# FAM43A – Protein FAM43A, Homo sapiens

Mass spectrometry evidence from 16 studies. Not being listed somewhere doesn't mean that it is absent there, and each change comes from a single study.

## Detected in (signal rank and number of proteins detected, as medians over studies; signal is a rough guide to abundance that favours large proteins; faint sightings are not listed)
- urinary bladder [rank 690 of 1600 (1 study)]
- A431 cells [rank 2200 of 8000 (2 studies, 420 to 4100)]
- blood outgrowth endothelial cells [rank 3000 of 8300 (1 study)]
- cardiac endothelial cells [rank 3700 of 8400 (1 study)]
- endothelial colony forming cells [rank 3700 of 8300 (1 study)]
- liver endothelial cells [rank 3900 of 8400 (1 study)]
- kidney endothelial cells [rank 4100 of 8500 (1 study)]
- HUVEC [rank 4300 of 8900 (2 studies, 4300 to 4400)]
- brain microvascular endothelial cells [rank 3500 of 5300 (1 study)]
- lung endothelial cells [rank 4400 of 8500 (1 study)]
- liver sinusoidal endothelial cells [rank 4200 of 6800 (1 study)]
- umbilical vein endothelial cells [rank 4000 of 5900 (2 studies, 3600 to 4400)]
- aortic endothelial cells [rank 5000 of 8600 (1 study)]
- brain endothelial cells [rank 5100 of 8500 (1 study)]

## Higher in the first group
- Sendai virus (8 h) vs uninfected — human fibroblast cells — 1.4x (n=2)
- squamous cell carcinoma vs adenocarcinoma — early-stage non-small cell lung cancer tumours — 1.4x (n=32)
- RMC-7977 (168 h) vs DMSO — human PANC-1 pancreatic cancer cells — 3x (n=3)

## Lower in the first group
- PRLX-93936 (500 nM, 10 h) vs DMSO — human PANC-1 pancreatic cancer cells — 2.4x (n=3)
- hypoxia vs normoxia, both at pH 6.4 — human SW1222 colorectal cancer cells — 3.2x (n=3)
- laminar vs oscillatory shear stress — human umbilical vein endothelial cells (HUVEC) cultured under flow or static conditions — 1.9x (n=4)
- stage T1 grade 2-3 vs stage Ta grade 1 tumours — urothelial bladder cancer tissue from patients — 5.7x (n=6)